**Emilin1 EMILIN-1 in Mus musculus**

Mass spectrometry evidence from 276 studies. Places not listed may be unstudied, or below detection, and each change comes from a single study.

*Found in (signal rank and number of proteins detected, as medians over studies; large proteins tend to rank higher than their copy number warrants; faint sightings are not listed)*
  thoracic aorta [rank 310 of 7900 (1 study)]
  intestinal smooth muscle [rank 180 of 960 (1 study)]
  skin fibroblasts [rank 440 of 5400 (1 study)]
  cecal submucosal edema [rank 280 of 2100 (1 study)]
  middle cerebral artery [rank 260 of 1100 (1 study)]
  small mesenteric artery [rank 280 of 1100 (1 study)]
  cardiac endothelial cells [rank 410 of 2100 (1 study)]
  proximal colon [rank 700 of 5900 (1 study)]
  forepaw [rank 540 of 3500 (1 study)]
  distal colon [rank 720 of 6000 (1 study)]
  ovary [rank 830 of 6900 (2 studies, 510 to 1100)]
  ileum [rank 620 of 3800 (2 studies, 500 to 740)]
  cornea [rank 350 of 1000 (2 studies, 350 to 360)]
  lung [rank 890 of 5800 (17 studies, middle half 330 to 2000)]
  cardiac outflow tract [rank 950 of 6200 (1 study)]
  periodontal ligament [rank 270 of 500 (1 study)]
  colon (Mus musculus with Citrobacter rodentium) [rank 860 of 4700 (1 study)]
  jejunum [rank 930 of 5400 (3 studies, 730 to 1700)]
  cornea (Mus musculus with Homo sapiens) [rank 370 of 830 (1 study)]
  stomach [rank 1100 of 7700 (3 studies, 670 to 2200)]
  pancreatic islets [rank 1100 of 7200 (4 studies, 930 to 1900)]
  pulmonary artery smooth muscle cells [rank 650 of 2200 (1 study)]
  glomerulus [rank 1100 of 6200 (4 studies, 670 to 3800)]
  intestinal villus [rank 460 of 1000 (1 study)]
  intestinal crypt (Paneth cell-enriched) [rank 460 of 1000 (1 study)]
  NCU10K cells [rank 890 of 3600 (1 study)]
  abscess interface (Mus musculus with Staphylococcus aureus) [rank 710 of 2200 (1 study)]
  intestine [rank 1300 of 7600 (3 studies, 550 to 1500)]
  aortic root [rank 760 of 2400 (1 study)]
  aortic arch [rank 680 of 1900 (2 studies, 200 to 1200)]
  kidney abscess (Mus musculus with Staphylococcus aureus) [rank 730 of 2100 (1 study)]
  aorta [rank 960 of 3600 (5 studies, 180 to 2000)]
  cecum [rank 1000 of 4200 (1 study)]
  3T3-L1 adipocytes [rank 890 of 3000 (1 study)]
  back skin [rank 990 of 3600 (1 study)]
  TtT/GF cells [rank 740 of 2000 (1 study)]
  lung tumor [rank 1200 of 5000 (2 studies, 430 to 1900)]
  cochlea [rank 660 of 1500 (1 study)]
  superior mesenteric artery [rank 840 of 2400 (1 study)]
  lymph node fibroblastic reticular cells [rank 900 of 2800 (1 study)]
  soleus muscle [rank 1100 of 4200 (3 studies, 920 to 2100)]
  large intestine [rank 1500 of 7300 (1 study)]
  kidney cortex [rank 750 of 1800 (1 study)]
  Pfa1 cells [rank 1200 of 4100 (1 study)]
  heart [rank 1300 of 4500 (19 studies, middle half 1000 to 1700)]
  embryo head [rank 1700 of 7400 (1 study)]
  ear dermis [rank 870 of 2000 (1 study)]
  small intestine [rank 1500 of 6000 (2 studies, 1400 to 1700)]
  spleen [rank 1700 of 7500 (9 studies, middle half 850 to 1800)]
  right ventricle [rank 1400 of 4800 (2 studies, 1100 to 1700)]
  bronchoalveolar lavage fluid [rank 740 of 1300 (2 studies, 680 to 820)]
  muscle [rank 1300 of 3500 (1 study)]
  lung fibroblasts [rank 1800 of 7100 (1 study)]
  somites [rank 1900 of 7500 (1 study)]
  tendon [rank 1200 of 3000 (2 studies, 930 to 1500)]
  head [rank 1700 of 5800 (1 study)]
  embryonic fibroblasts [rank 1800 of 6400 (17 studies, middle half 1600 to 2500)]
  right atrium [rank 1700 of 5500 (2 studies, 1500 to 2000)]
  kidney [rank 1800 of 5800 (18 studies, middle half 1500 to 2000)]
  fibroblasts [rank 2100 of 7900 (1 study)]
  left ventricle [rank 1700 of 4700 (4 studies, 1300 to 2100)]
  tibialis anterior muscle [rank 1400 of 3000 (1 study)]
  liver endothelial cells [rank 1600 of 4100 (1 study)]
  colon [rank 1500 of 3400 (9 studies, middle half 890 to 1700)]
  skeletal muscle [rank 1600 of 3800 (7 studies, 330 to 5500)]
  anterior presomitic mesoderm [rank 2300 of 7500 (1 study)]
  quadriceps muscle [rank 1700 of 4000 (1 study)]
  NIH-3T3 cells [rank 1900 of 5000 (2 studies, 360 to 3400)]
  lineage-negative bone marrow cells [rank 1800 of 4000 (1 study)]
  cerebrospinal fluid [rank 1300 of 2200 (3 studies, 760 to 1900)]
  muscle-tendon junction [rank 1700 of 3400 (1 study)]
  tail tendon [rank 1400 of 2300 (1 study)]
  back skin dermis [rank 1300 of 1900 (1 study)]
  fetal liver HSPCs [rank 1700 of 3300 (1 study)]
  pancreatic ductal adenocarcinoma xenograft (Homo sapiens with Mus musculus) [rank 1600 of 2800 (1 study)]
  heart left ventricle [rank 2100 of 5100 (2 studies, 1200 to 3100)]
  liver [rank 2200 of 5300 (60 studies, middle half 1800 to 2800)]
  femur [rank 1800 of 3700 (2 studies, 810 to 2900)]
  posterior presomitic mesoderm [rank 2600 of 7400 (1 study)]
  tenocytes [rank 2400 of 6200 (1 study)]
  skin [rank 1600 of 2700 (3 studies, 1400 to 2400)]
  peritoneal macrophages [rank 2600 of 6800 (1 study)]
  sciatic nerve [rank 2500 of 6400 (5 studies, 2000 to 3200)]
  epididymal white adipose tissue [rank 2600 of 6200 (3 studies, 2400 to 3300)]
  bone marrow [rank 3000 of 7600 (2 studies, 2500 to 3400)]
  mast cells [rank 2900 of 6600 (1 study)]
  bone marrow inflammatory monocytes [rank 2900 of 6700 (1 study)]
  heart infarct border zone [rank 1900 of 2900 (1 study)]
  paw skin [rank 3000 of 6900 (2 studies, 2800 to 3200)]
  subcutaneous white adipose tissue [rank 3200 of 7100 (2 studies, 3200 to 3300)]
  gonadal adipose tissue [rank 3200 of 6400 (1 study)]
  circle of Willis [rank 2500 of 4000 (1 study)]
  neuroblastoma tumor [rank 3600 of 8200 (2 studies, 2900 to 4400)]
  brown adipose tissue [rank 3200 of 6000 (2 studies, 2500 to 3800)]
  pancreatic epithelial cells [rank 3000 of 5400 (1 study)]
  kidney glomerulus [rank 3900 of 8800 (1 study)]
  forearm bone [rank 3300 of 6400 (1 study)]
  dorsal root ganglion [rank 4000 of 8800 (2 studies, 3500 to 4400)]
  Hoxb8 progenitor cells [rank 3000 of 4800 (1 study)]
  blood progenitor cells [rank 4100 of 8300 (1 study)]
  hematopoietic progenitor cells [rank 3700 of 6600 (1 study)]
  diaphragm [rank 3700 of 6100 (1 study)]
  testis [rank 4500 of 8900 (2 studies, 2200 to 6700)]
  cardiomyocytes [rank 3500 of 5500 (1 study)]
  glomeruli [rank 4700 of 9700 (1 study)]
  pelvis [rank 3800 of 6100 (1 study)]
  embryo [rank 3700 of 5700 (1 study)]
  LLC cells [rank 3600 of 5500 (1 study)]
  cortical astrocytes [rank 4100 of 6500 (1 study)]
  splenic red pulp macrophages [rank 4100 of 6400 (1 study)]
  Neuro-2a cells [rank 4500 of 7200 (2 studies, 3900 to 5000)]
  adipose tissue [rank 4300 of 6500 (1 study)]
  NSC-34 cells [rank 4300 of 6300 (1 study)]
  thymus [rank 4800 of 7900 (2 studies, 4700 to 5000)]
  ML-1 cells [rank 4700 of 7000 (1 study)]
  bone marrow-derived macrophages [rank 5100 of 8000 (2 studies, 4500 to 5700)]
  gonadal white adipocytes [rank 5100 of 7600 (1 study)]
  pancreas [rank 5100 of 7400 (2 studies, 4800 to 5400)]

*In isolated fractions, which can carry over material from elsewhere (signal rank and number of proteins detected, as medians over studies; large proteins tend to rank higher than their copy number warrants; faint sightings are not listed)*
  liver, extracellular matrix [rank 23 of 2800 (1 study)]
  MC3T3-E1 osteoblasts, extracellular vesicles [rank 28 of 650 (1 study)]
  liver, decellularized extracellular matrix [rank 11 of 87 (1 study)]
  pancreas, extracellular matrix-enriched fraction [rank 44 of 1200 (1 study)]
  dermal fibroblasts, extracellular matrix [rank 20 of 180 (2 studies, 10 to 31)]
  HEp3 xenograft tumor, extracellular matrix (Homo sapiens with Mus musculus) [rank 31 of 180 (1 study)]
  pancreas, extracellular matrix [rank 36 of 200 (1 study)]
  blood plasma, extracellular vesicles [rank 70 of 670 (1 study)]
  early differentiated embryonic stem cells, chromatin [rank 280 of 4200 (1 study)]
  heart, decellularized extracellular matrix [rank 230 of 2600 (1 study)]
  SCLC cells, extracellular vesicles [rank 280 of 2300 (1 study)]
  cancer-associated fibroblasts, culture medium [rank 400 of 3400 (1 study)]
  B16-F1R2 cells, extracellular vesicles [rank 270 of 1500 (1 study)]
  tail tendon, soluble fraction [rank 360 of 2600 (1 study)]
  spleen, integral membranes [rank 380 of 2200 (1 study)]
  MIN6 cells, extracellular vesicles [rank 270 of 1100 (1 study)]
  brain endothelial cells, extracellular vesicles [rank 600 of 4900 (1 study)]
  lung, nuclear extract [rank 870 of 7400 (1 study)]
  pancreas, soluble fraction [rank 710 of 4000 (1 study)]
  bone marrow, membranes [rank 1800 of 8900 (1 study)]

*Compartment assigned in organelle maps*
  plasma membrane [liver]

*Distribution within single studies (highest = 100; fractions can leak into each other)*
  intestinal smooth muscle 100, intestinal crypt (Paneth cell-enriched) 37, intestinal villus 34
  kidney 100, liver 61, brain 27
  lung 100, stomach 33, large intestine 24, small intestine 22, down to brain 2
  sciatic nerve 100, paw skin 81, dorsal root ganglion 73

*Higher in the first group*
  conditioned medium of lethally irradiated mouse 3T3-J2 fibroblast feeder cells | low-quality vs standard-quality feeder layer, medium at 6 h | 5.1× (n=3)
  conditioned medium of lethally irradiated mouse 3T3-J2 fibroblast feeder cells | low-quality vs standard-quality feeder layer, medium at 16 h | 4.4× (n=3)
  secreted proteins in concentrated culture supernatant of mouse 9091 pancreatic cancer cells | trametinib plus nintedanib (7 days) vs untreated | 8.8× (n=3)
  aorta arch of adult male Ldlr-/- mice | high-fat diet vs normal chow diet | 1.6× (n=5)
  bone marrow-derived macrophages differentiated in vitro with M-CSF from C57BL/6J mice | LPS plus dexamethasone vs LPS alone (24 h) | 1.6× (n=4)
  interscapular brown adipose tissue of mice | high-fat diet vs normal chow diet | 1.3× (n=4)
  distal colon of mice | treated vs untreated | 1.9× (n=8)
  mouse embryonic fibroblasts and early iPSC colonies during reprogramming with Yamanaka factors | CYLD-deficient vs wild-type, day 3 of reprogramming | 22× (n=3)
  mouse embryonic fibroblasts and early iPSC colonies during reprogramming with Yamanaka factors | CYLD-deficient vs wild-type, day 4 of reprogramming | 8.9× (n=3)
  TRF2ts Trf2-/-;p53-/- mouse embryonic fibroblasts | LB100 vs control shRNA without drug, both after 3 h telomere uncapping at 37 °C | 1.7× (n=3)
  epididymal visceral white adipose tissue of mice | 8 weeks high-fat diet vs 8 weeks regular chow | 8.9× (n=5)
  epididymal visceral white adipose tissue of mice | 4 weeks high-fat diet then 4 weeks chow vs 8 weeks regular chow | 6.3× (n=5)
  secretome of cultured mouse dermal fibroblasts | Fbn1 G234D/G234D homozygous mutant vs wild type | 1.5× (n=3)
  mouse embryonic stem cell-derived gastruloids | 120 h vs 0 h | quantified only in 120 h (n=3)
  hearts of 26-day-old Bud23 fl/fl mice | Bud23 knockout (Mck-Cre) vs Cre-negative littermate control | 2.4× (n=3)
  heart tissue of mice | heterozygous Chchd10 mutant knock-in vs wild type | 1.3× (n=4)
  heart of young mice | cardiac-specific Cox10 knockout vs wild type | 2.4× (n=5)
  hearts of mice | AAV wild-type Rbm20 vs PBS, in wild-type mice | 1.8× (n=4)
  hearts of mice | Rbm20-R636Q homozygous (DCM) vs wild type, both given PBS | 1.4× (n=4)
  kidney of adult mice | unilateral ureteral obstruction vs sham operation | 27× (n=5)
  kidney of mice with hepatocyte-specific Uox deletion and control mice | liver-specific Uox knockout vs control | 1.5× (n=6)
  livers of 5-week-old HyD-LIR flox/flox mice | hepatocyte-specific HyD-LIR-Venus expression (Alb-Cre) vs HyD-LIR flox/flox control without Cre | 3.1×
  liver of BALB/c nude mice | SEKI melanoma xenograft cachexia vs tumour-free controls, females | 1.4× (n=2)
  liver of mice | CDAHFD vs regular chow | 1.6× (n=6)
  liver of male C57BL/6 mice | CCl4 vs olive oil control | 2.1× (n=3)
  liver of adult male C57BL/6J mice | high-fat diet alternating with ketogenic diet vs high-fat diet alone | 1.8× (n=2)
  livers of adult female mice after 24 h fasting | hepatocyte Tsc1 knockout with RagA GTP vs wild type | 1.9× (n=4)
  liver of mice | advanced NASH (fibrotic) vs normal | 2.3× (n=8)
  liver of adult male CD2F1 mice | C26 tumour-bearing cachexia vs PBS control, both vehicle-treated | 2.1× (n=4)
  liver of adult male mice | fast food-mimicking diet vs low-fat diet, both at 22 °C for 24 weeks | 1.6× (n=6)
  lung tissue of mice | bleomycin-induced fibrosis at day 28 vs healthy day 0 | 1.5× (n=4)
  lung of adult C57BL/6J mice | bleomycin (21 days) vs PBS, in wild type | 1.4× (n=3)
  extracellular vesicles from mouse macrophage cultures | Ba-EVs (periodontitis model) vs control EVs | 1.4× (n=3)
  cultured primary mouse mast cells | IL-4 vs untreated | 1.6× (n=4)
  cultured primary mouse mast cells | IgE and IL-4 vs untreated | 1.6× (n=4)
  conditioned medium from ex vivo cultured perigonadal adipose tissue of adult male C57BL/6J mice | overfeeding-induced obesity vs ad libitum obesity | 2.9× (n=5)
  proximal colon of mice | treated vs untreated | 1.5× (n=8)
  right ventricle of adult mice | high-fat diet, L-NAME and chronic hypoxia vs standard chow diet | 1.9× (n=4)
  back skin of mice | old vs young | 1.6× (n=4)
  superior mesenteric artery of 14-week-old mice | smooth muscle-specific LRP1 knockout vs wild type | 2× (n=4)
  testis of 11-month-old male mice | human aromatase overexpression (AROM+) vs wild type | quantified only in AROM+ (n=3)
  in vitro polarised CD4+ T cells from spleen and lymph nodes of mice | HDAC1 knockout vs wild type, under classical Th2 polarisation | 2.1× (n=4)

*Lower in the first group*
  mouse 661W photoreceptor-derived cells | 50 uM H2O2 for 12 h vs untreated | 1.6× (n=3)
  blood serum of adult male C57BL/6JCrl mice | adenine-induced chronic kidney disease vs control diet, both vehicle-treated | quantified only in control vehicle (n=5)
  membrane fraction of bone marrow cells from INR leukemic mice co-cultured with bone marrow endothelial cells | Compound 27 Elovl1 inhibitor (7 days) vs vehicle | 2.2× (n=3)
  decellularized extracellular matrix of colon from mice | DSS colitis day 80 vs healthy | 1.9× (n=5)
  mouse embryonic fibroblasts and early iPSC colonies during reprogramming with Yamanaka factors | day 3 vs day 0 of reprogramming, wild-type | 7.5× (n=3)
  intestinal epithelial cells isolated from the colon of mice | wild-type Citrobacter rodentium infection vs uninfected | 1.4× (n=2)
  kidney of C57BL/6J mice | 4 weeks vs 1 week of age | 2.9× (n=10)
  liver of male C57BL/6 mice | NPLC0393 vs no NPLC0393, both with CCl4 | 1.6× (n=3)
  small extracellular vesicles secreted by mouse MIN6 beta cells | EVs from cytokine-treated cells vs EVs from untreated cells | quantified only in control EVs (n=3)
  pancreatic islets of female mice | beta-cell Vps41 knockout vs floxed control | 2.1× (n=3)
  primary hepatocytes isolated from liver of adult male C57BL/6NTac mice and 2D-cultured vs liver of adult male C57BL/6NTac mice | 24 h 2D culture of primary hepatocytes vs whole liver | quantified only in Liver (n=8)

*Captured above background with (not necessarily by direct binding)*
  lung tissue of mice | ECM enrichment vs non-enriched lysate | 2.8× (n=6, technical repeats)

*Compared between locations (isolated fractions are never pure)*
  Mus musculus | brain capillary fraction vs whole brain lysate | 20× higher (n=4)
  Mus musculus | dorsal spinal cord vs dorsal root ganglia | quantified only in DRG (n=6)
  laser-capture microdissected regions of mouse small intestine | crypt region (Paneth cell-enriched) vs smooth muscle | 2.6× lower (n=3)
  Mus musculus | kidney vs brain | 4.2× higher (n=2)
  Mus musculus | kidney vs brain | 3.6× higher (n=2)
  Mus musculus nuclear extract | kidney vs liver, ZT7 | 2× higher (n=3)
  Mus musculus | liver vs brain | 2.2× higher (n=2)
  Mus musculus nuclear extract | lung vs liver, ZT7 | 4.4× higher (n=3)
  Mus musculus nuclear extract | lung vs liver, ZT10 | 12× higher (n=3)
  heart tissue of mice | right atrium vs right ventricle | 5× higher (n=3)
  Mus musculus | epithelial cell-enriched fraction vs whole jejunum tissue | 2.4× lower (n=9)